== LGALS3BP Galectin-3-binding protein, Oryctolagus cuniculus [G1TFU9] ==

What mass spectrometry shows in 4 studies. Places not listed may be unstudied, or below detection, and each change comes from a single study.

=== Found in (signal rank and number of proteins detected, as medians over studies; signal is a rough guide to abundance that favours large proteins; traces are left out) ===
- seminal plasma | no. 160 of 460 (1 study)
- liver (Oryctolagus cuniculus with Rabbit haemorrhagic disease virus) | no. 760 of 1200 (1 study)
- heart left ventricle | no. 2800 of 4300 (1 study)

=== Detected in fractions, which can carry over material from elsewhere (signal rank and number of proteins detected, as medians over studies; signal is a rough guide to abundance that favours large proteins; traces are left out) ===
- blood serum, depleted of abundant proteins | no. 51 of 310 (1 study)
- blood serum, depleted of abundant proteins (Oryctolagus cuniculus with Schistosoma japonicum) | no. 52 of 280 (1 study)

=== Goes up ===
- serum of New Zealand rabbits depleted of albumin and IgG; 6 weeks after Schistosoma japonicum infection vs before infection: 2.5-fold (n=3, technical repeats)